# Staphylococcus aureus sdrD Serine-aspartate repeat-containing protein D

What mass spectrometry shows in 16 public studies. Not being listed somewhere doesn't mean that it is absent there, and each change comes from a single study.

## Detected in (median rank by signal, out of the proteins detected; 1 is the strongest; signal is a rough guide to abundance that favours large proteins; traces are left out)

cultured cells  #350 of 1500 (12 studies, middle half 290 to 550)

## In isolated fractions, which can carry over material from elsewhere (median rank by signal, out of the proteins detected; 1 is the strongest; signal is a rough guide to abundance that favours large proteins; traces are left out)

cultured cells, cell surface  #68 of 660 (2 studies, 10 to 130)
cultured cells, culture medium  #74 of 550 (4 studies, 63 to 120)

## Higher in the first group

Staphylococcus aureus NCTC8325 cultures in Mueller-Hinton broth; stationary phase vs exponential phase: 3.3x (n=4)
Staphylococcus aureus USA300 JE2 strains grown in Mueller-Hinton broth; monensin-resistant mutant 3 vs susceptible parent strain: 1.3x (n=2)
Staphylococcus aureus USA300 LAC wild-type cells grown in TSB; 500 µM 2,2-dipyridyl (6 h) vs untreated: 1.5x (n=3)
Staphylococcus aureus JE2 (MRSA) cultures grown on agar; growth in milk vs growth on bovine serum: 140x (n=5)

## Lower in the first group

Staphylococcus aureus NCTC 8325 cells grown in B medium; sorafenib-resistant isolate (2nd) vs wild type: 2.7x (n=4)
Staphylococcus aureus NCTC 8325 cells grown in B medium; sorafenib-resistant isolate (3rd) vs wild type: 4.2x (n=4)
secreted proteins (TCA-precipitated culture supernatant) of Staphylococcus aureus USA300 LAC grown in TSB for 15 h; xdrA mutant vs wild type, stationary phase (15 h): 1.7x (n=3)
ciprofloxacin-sensitive Staphylococcus aureus (strain NCTC 8325 background); A549 cell infection environment vs TSB medium: 1.8x (n=3)
cells of Staphylococcus aureus USA300 LAC grown in TSB; 6 h vs 3 h of growth: 1.7x (n=4)
cells of Staphylococcus aureus USA300 LAC grown in TSB; 16 h vs 3 h of growth: 1.7x (n=4)
secreted proteins from Staphylococcus aureus USA300 LAC cultures grown in TSB; 16 h vs 3 h of growth: 1.9x (n=4)
Staphylococcus aureus USA300 JE2 cultures in BHI broth; cefazolin (16 µg/mL) vs untreated: 4.7x (n=3)
Staphylococcus aureus JE2 (MRSA) cultures grown on agar; growth on bovine serum vs growth on BHI: 530x (n=5)
Staphylococcus aureus JE2 (MRSA) cultures grown on agar; growth in milk vs growth on BHI: 3.6x (n=5)

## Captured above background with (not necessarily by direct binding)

activity-based probe pull-downs from Staphylococcus aureus cells; ABP2 probe (2 uM) vs DMSO: 2.7x (n=3)
activity-based probe pull-downs from Staphylococcus aureus cells; ABP2 probe (5 uM) vs DMSO: 4.3x (n=3)
activity-based probe pull-downs from Staphylococcus aureus cells; ABP3 probe (5 uM) vs DMSO: 2.6x (n=3)
activity-based probe pull-downs from Staphylococcus aureus cells; ABP4 probe (2 uM) vs DMSO: 2.7x (n=3)
activity-based probe pull-downs from Staphylococcus aureus cells; ABP4 probe (5 uM) vs DMSO: 2.5x (n=3)